# Rattus norvegicus Gsdma – Gasdermin A

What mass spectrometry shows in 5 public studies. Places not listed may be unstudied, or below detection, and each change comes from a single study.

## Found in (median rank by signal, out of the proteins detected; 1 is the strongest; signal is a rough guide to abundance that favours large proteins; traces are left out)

- INS-1E cells — no. 1000 of 10000 (1 study)
- saliva — no. 190 of 360 (1 study)
- ependymal cells — no. 770 of 1100 (1 study)
- testis — no. 2800 of 4400 (2 studies, 2000 to 3600)

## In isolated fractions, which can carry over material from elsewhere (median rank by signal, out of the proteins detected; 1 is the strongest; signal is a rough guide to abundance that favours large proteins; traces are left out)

- INS-1E cells, cytoplasm — no. 560 of 6800 (1 study)
- INS-1E cells, nucleus — no. 2600 of 9300 (1 study)

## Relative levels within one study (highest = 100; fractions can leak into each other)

- fractions of INS-1E cells: cytoplasm 100, whole 37, nucleus 6

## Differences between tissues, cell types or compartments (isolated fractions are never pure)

- cytoplasm vs total lysate — Rattus norvegicus INS-1E cells — 1.9× higher (n=3)
- nucleus vs total lysate — Rattus norvegicus INS-1E cells — 4.5× lower (n=3)